== Mus musculus F-box only protein 4 (Fbxo4) [Q8CHQ0] ==

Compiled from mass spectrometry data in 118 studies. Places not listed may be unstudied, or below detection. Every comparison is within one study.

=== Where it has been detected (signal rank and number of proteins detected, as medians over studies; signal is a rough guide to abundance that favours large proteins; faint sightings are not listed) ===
- visceral adipose tissue [#1100 of 8700 (1 study)]
- kidney tubules [#860 of 5600 (1 study)]
- subcutaneous adipose tissue [#1300 of 8700 (1 study)]
- gonadal adipose tissue [#1800 of 6400 (1 study)]
- glomeruli [#2400 of 9700 (1 study)]
- epididymal white adipose tissue [#2400 of 6700 (2 studies, 1900 to 2800)]
- brown adipose tissue [#2600 of 6000 (4 studies, 2400 to 3000)]
- MIN6 cells [#3200 of 8300 (1 study)]
- podocytes [#3100 of 7400 (1 study)]
- C2C12 cells [#2800 of 6100 (2 studies, 1900 to 3700)]
- B cells [#3000 of 6800 (2 studies, 2600 to 3300)]
- activated B cells [#3400 of 7800 (2 studies, 2700 to 4100)]
- skin fibroblasts [#2800 of 5400 (1 study)]
- round spermatids [#3300 of 7000 (1 study)]
- colon epithelial cells [#3700 of 7700 (1 study)]
- embryonic fibroblasts [#3600 of 6900 (9 studies, middle half 3300 to 4200)]
- lung [#3800 of 7400 (8 studies, middle half 3300 to 4100)]
- peritoneal macrophages [#3600 of 6800 (1 study)]
- heart [#3300 of 5700 (4 studies, 1800 to 4900)]
- spleen [#4000 of 8100 (5 studies, 3600 to 4300)]
- liver [#3600 of 6400 (24 studies, middle half 3300 to 4000)]
- nucleus pulposus [#2900 of 4300 (1 study)]
- T cells [#4000 of 7400 (1 study)]
- lung fibroblasts [#3900 of 7100 (1 study)]
- fibroblasts [#4100 of 7900 (1 study)]
- pericytes [#3300 of 5000 (1 study)]
- tenocytes [#3700 of 6200 (1 study)]
- testis [#4200 of 7800 (4 studies, 4000 to 7400)]
- IMG microglial cells [#4300 of 8100 (1 study)]
- kidney glomerulus [#4400 of 8800 (1 study)]
- subcutaneous white adipose tissue [#3700 of 6100 (3 studies, 2400 to 3800)]
- NIH-3T3 cells [#3800 of 5800 (2 studies, 3300 to 4200)]
- bone marrow-derived macrophages [#4000 of 6500 (3 studies, 4000 to 4700)]
- liver sinusoidal endothelial cells [#4000 of 6500 (1 study)]
- gonadal white adipocytes [#4400 of 7600 (1 study)]
- microglia [#4000 of 6300 (7 studies, 2900 to 4700)]
- B16-F10 cells [#4400 of 7400 (1 study)]
- pancreatic islets [#4700 of 8500 (2 studies, 4400 to 5100)]
- E0771 cells [#4000 of 6000 (1 study)]
- LLC cells [#3800 of 5500 (1 study)]
- cerebellum [#4300 of 6900 (1 study)]
- cortex [#4200 of 6700 (1 study)]
- striatum [#4300 of 7000 (2 studies, 3400 to 5300)]
- small intestine [#4300 of 6900 (1 study)]
- hippocampus [#4400 of 6800 (3 studies, 3500 to 5000)]
- ovary [#4700 of 7900 (1 study)]
- primary myoblasts [#4100 of 6000 (1 study)]
- cultured microglia [#4500 of 7000 (1 study)]
- colon [#5100 of 8800 (1 study)]
- large intestine [#4600 of 7300 (1 study)]
- ML-1 cells [#4600 of 7000 (1 study)]
- adipose tissue [#4500 of 6500 (1 study)]
- kidney [#5000 of 8200 (3 studies, 3300 to 5400)]
- cortical astrocytes [#4500 of 6500 (1 study)]
- CD4+ T cells [#4700 of 7100 (1 study)]
- spinal cord macrophages [#5100 of 8400 (1 study)]
- CD8+ T cells [#4800 of 7100 (2 studies, 4200 to 5300)]
- BV-2 cells [#5100 of 8100 (1 study)]
- brain [#5100 of 8000 (6 studies, 2400 to 5700)]
- muscle stem cells [#4800 of 6900 (1 study)]
- stomach [#5200 of 7700 (3 studies, 4100 to 5700)]
- spinal cord stem cell cultures [#5200 of 7700 (1 study)]
- thoracic aorta [#5500 of 7900 (1 study)]

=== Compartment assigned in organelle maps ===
- cytoplasm [liver]

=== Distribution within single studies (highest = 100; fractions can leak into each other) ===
- gonadal adipose tissue 100, subcutaneous white adipose tissue 63, lung 42, stomach 29, down to bone marrow 15

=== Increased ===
- anti-IgM (40 h) vs naive [B cells purified from lymph nodes of adult C57BL/6 mice]: 2x (n=3)
- anti-IgM + anti-CD40 (40 h) vs naive [B cells purified from lymph nodes of adult C57BL/6 mice]: 2x (n=3)
- early pachytene vs zygotene spermatocytes [sorted male germ cells from mouse testis]: 4.2x (n=3)
- early diplotene vs late pachytene spermatocytes [sorted male germ cells from mouse testis]: 2.5x (n=3)
- 4 weeks vs 1 week of age [spleen of C57BL/6J mice]: 2x (n=10)

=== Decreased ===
- wild-type C. rodentium-attached cells (6 dpi) vs uninfected [EpCAM+ colonic epithelial cells sorted from distal colon of C57BL/6 mice]: 1.5x (n=3)
- CRM12 C. rodentium-attached cells (6 dpi) vs uninfected [EpCAM+ colonic epithelial cells sorted from distal colon of C57BL/6 mice]: 1.8x (n=3)
- CYLD-deficient vs wild-type, day 3 of reprogramming [mouse embryonic fibroblasts and early iPSC colonies during reprogramming with Yamanaka factors]: 2x (n=3)
- wild-type Citrobacter rodentium infection vs uninfected [intestinal epithelial cells isolated from the colon of mice]: 1.4x (n=2)
- Slc6a6 (TauT) knockout vs wild type [Lin-negative leukemia stem cells sorted from spleens of leukemic mice]: 1.6x (n=5)
- IFN-γ and LPS (24 h) vs untreated [mouse RAW264.7 macrophage cell line]: 2x (n=3, technical repeats)

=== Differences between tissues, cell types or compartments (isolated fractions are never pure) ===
- MoVes vs large EVs [extracellular vesicles from mouse 4T1 breast cancer cells]: 2.5x lower (n=3)